**Saccharomyces cerevisiae YIL055C Uncharacterized protein YIL055C**

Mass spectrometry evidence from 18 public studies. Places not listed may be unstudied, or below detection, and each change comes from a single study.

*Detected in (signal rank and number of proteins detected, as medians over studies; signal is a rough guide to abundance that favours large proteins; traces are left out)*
* cultured cells — rank 2300 of 3900 (8 studies, middle half 1600 to 2600)

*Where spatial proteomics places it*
* cytosol — yeast cells

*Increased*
* tunicamycin (4 h) vs untreated, in wild-type Saccharomyces cerevisiae cells grown in SCD medium: quantified only in WT tunicamycin 4 h (n=4)
* tunicamycin (4 h) vs untreated, in rpn4 deletion cells, in wild-type Saccharomyces cerevisiae cells grown in SCD medium: quantified only in rpn4 tunicamycin 4 h (n=4)
* ups1Δ vs wild type, in Saccharomyces cerevisiae cells grown in synthetic complete glucose medium: 1.7x (n=4)
* 2 h glycerol at 37°C vs glucose, wild type, in Saccharomyces cerevisiae BY4741 cells: 4.2x (n=4)
* PSD1 overexpression import stress vs no stress, in whole-cell lysates of W303 yeast expressing V5-Pdr3: 1.8x (n=3)
* oleate vs glucose as carbon source, in whole cells of Saccharomyces cerevisiae strain BY4741: 1.7x (n=4)

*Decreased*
* 2 h recovery vs YPE growth, wild type, in Saccharomyces cerevisiae cells: 1.8x (n=3)
* pho81 deletion vs wild type, both under phosphate starvation, in Saccharomyces cerevisiae W303-derived yeast cells: 1.7x (n=3)
* atg13 pho81 double deletion vs wild type, both under phosphate starvation, in Saccharomyces cerevisiae W303-derived yeast cells: 1.7x (n=3)
* atg13 deletion vs wild type, both under nitrogen starvation, in Saccharomyces cerevisiae W303-derived yeast cells: 3.3x (n=3)
* atg13 pho81 double deletion vs wild type, both under nitrogen starvation, in Saccharomyces cerevisiae W303-derived yeast cells: 4.2x (n=3)

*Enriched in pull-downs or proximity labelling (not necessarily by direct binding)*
* FLAG-tagged Jlp2 pull-down vs HA-tagged Jlp2 control, in anti-FLAG pull-downs from Saccharomyces cerevisiae cells: 19x (n=4)

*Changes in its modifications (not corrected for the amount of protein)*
* S149 phosphorylation (P40523): 8 days of starvation vs exponential growth, both untreated, in Saccharomyces cerevisiae cells grown in SD medium: quantified only in day 8 untreated (n=3)
* S294 phosphorylation (P40523): nitrogen starvation vs exponential growth, wild type, in Saccharomyces cerevisiae wild-type cells grown in synthetic dextrose complete medium: 3x lower (n=6)
* S559 phosphorylation (P40523): 8 days of starvation vs exponential growth, both untreated, in Saccharomyces cerevisiae cells grown in SD medium: 6.7x higher (n=3)
* S559 phosphorylation (P40523): starvation vs exponential growth, in Saccharomyces cerevisiae BY4741 cells: 2.7x higher (n=2)
* T365 phosphorylation (P40523): 8 days of starvation vs exponential growth, both untreated, in Saccharomyces cerevisiae cells grown in SD medium: quantified only in day 8 untreated (n=3)
* T365 phosphorylation (P40523): nitrogen starvation vs exponential growth, wild type, in Saccharomyces cerevisiae wild-type cells grown in synthetic dextrose complete medium: 1.9x higher (n=6)